Pseudomonas putida PP_4447 (DUF4297 domain-containing protein)

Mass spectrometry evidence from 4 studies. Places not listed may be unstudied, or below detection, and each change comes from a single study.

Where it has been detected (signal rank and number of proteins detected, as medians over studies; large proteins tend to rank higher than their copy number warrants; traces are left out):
• cultured cells: #1700 of 3200 (2 studies, 1500 to 2000)

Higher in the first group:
• Pseudomonas putida KT2440 wild-type strain cultures | acetate vs glucose as carbon source | 6.8x (n=3)
• Pseudomonas putida KT2440 CRISPRi strains engineered for isoprenol production | CRISPRi PP_0814+PP_0815+PP_1506 vs control strain | 3x (n=3)